## Sugt1 – Protein SGT1 homolog in Rattus norvegicus

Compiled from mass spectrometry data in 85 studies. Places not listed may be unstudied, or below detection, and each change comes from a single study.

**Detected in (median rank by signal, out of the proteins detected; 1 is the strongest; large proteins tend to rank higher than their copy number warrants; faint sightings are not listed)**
• heart primordium | #300 of 7200 (1 study)
• spermatids | #320 of 4200 (1 study)
• primitive heart tube | #450 of 7100 (1 study)
• PC12 cells | #450 of 3600 (3 studies, 370 to 630)
• spermatocytes | #540 of 4300 (1 study)
• cultured neuronal cells | #710 of 6300 (1 study)
• lateral septum | #590 of 3800 (1 study)
• neurointermediate lobe of pituitary | #850 of 7400 (2 studies, 680 to 1000)
• testis | #580 of 3000 (4 studies, 390 to 1000)
• astrocytes | #670 of 3700 (1 study)
• Sertoli cells | #810 of 4400 (1 study)
• bronchoalveolar lavage fluid | #440 of 1100 (1 study)
• cortical neurons | #800 of 3300 (2 studies, 580 to 1000)
• frontal cortex | #1100 of 5800 (2 studies, 750 to 1400)
• trigeminal ganglion | #990 of 4800 (1 study)
• INS-1 cells | #1100 of 5000 (1 study)
• nucleus accumbens | #1200 of 5900 (2 studies, 1000 to 1300)
• NR8383 cells | #910 of 3700 (2 studies, 840 to 990)
• spleen | #790 of 2600 (1 study)
• hippocampus | #1000 of 4600 (8 studies, middle half 960 to 1200)
• cardiomyocytes | #980 of 4000 (3 studies, 750 to 1100)
• RCS cells | #910 of 3400 (1 study)
• spinal cord | #1200 of 5500 (4 studies, 160 to 1900)
• INS-1E cells | #1300 of 6300 (2 studies, 1200 to 1300)
• left atrium | #1200 of 5600 (1 study)
• cerebellar white matter | #1200 of 4900 (1 study)
• cardiac fibroblasts | #890 of 2800 (1 study)
• medial amygdala | #1200 of 4500 (1 study)
• right atrium | #1300 of 5700 (1 study)
• thymus | #1100 of 3800 (1 study)
• prostate | #1100 of 3900 (1 study)
• cerebellum molecular layer | #1300 of 5100 (1 study)
• medial prefrontal cortex | #1200 of 4500 (1 study)
• INS-1 832/13 cells | #1000 of 3200 (1 study)
• visual cortex | #870 of 1900 (1 study)
• neocortex | #1100 of 3300 (1 study)
• right ventricle | #1500 of 5300 (1 study)
• brain | #1200 of 3200 (9 studies, middle half 1000 to 1700)
• left ventricle | #1600 of 5400 (1 study)
• lung | #1600 of 5100 (3 studies, 960 to 1900)
• heart ventricle | #1100 of 2100 (1 study)
• NR8383 macrophages | #870 of 1300 (1 study)
• submandibular gland | #1600 of 4700 (1 study)
• kidney tubules | #1900 of 5900 (1 study)
• C6 cells | #910 of 1300 (1 study)
• skeletal muscle | #1300 of 2600 (2 studies, 890 to 1700)
• glomerulus | #2000 of 6200 (1 study)
• liver | #1500 of 3500 (10 studies, middle half 1100 to 2000)
• heart | #1800 of 4300 (8 studies, middle half 1300 to 2100)
• kidney | #2000 of 5100 (5 studies, 1300 to 2100)
• oligodendrocyte precursor cells | #1800 of 3400 (1 study)
• ovary | #1500 of 2400 (1 study)
• cardiomyocyte-neuron co-culture | #1600 of 2500 (1 study)
• R28 cells | #2200 of 4200 (1 study)
• bone marrow mesenchymal stromal cells | #2900 of 7300 (1 study)
• cerebral cortex | #2200 of 3900 (1 study)
• heart left ventricle | #2000 of 3300 (4 studies, 1400 to 2200)
• atrial cardiomyocytes | #2500 of 4400 (1 study)

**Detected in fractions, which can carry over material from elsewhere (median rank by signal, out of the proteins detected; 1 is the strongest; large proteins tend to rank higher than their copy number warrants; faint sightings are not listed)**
• INS-1E cells, cytoplasm | #770 of 6800 (1 study)
• PC12 cells, culture medium | #570 of 1900 (1 study)
• cultured neuronal cells, culture medium | #840 of 2900 (1 study)
• frontal cortex, synaptosomes | #1800 of 6700 (1 study)

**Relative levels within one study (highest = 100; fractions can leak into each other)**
• testis 100, brain 39, spleen 33, skeletal muscle 26, down to kidney 18
• testis 100, lung 31, skeletal muscle 29, kidney 22
• fractions of INS-1E cells: cytoplasm 100, whole 37, nucleus 3, membranes 3

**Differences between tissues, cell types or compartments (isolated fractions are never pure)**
• cytoplasm vs total lysate, in Rattus norvegicus INS-1E cells: 1.9x higher (n=3)
• membrane fraction vs total lysate, in Rattus norvegicus INS-1E cells: 16x lower (n=3)
• nucleus vs total lysate, in Rattus norvegicus INS-1E cells: 11x lower (n=3)
• left atrium vs left ventricle, in heart tissue of rats: 1.6x higher (n=3)
• testis vs liver, both fresh frozen, in Rattus norvegicus: 5.9x higher (n=4)
• testis vs kidney, in Rattus norvegicus: 4.6x higher (n=4)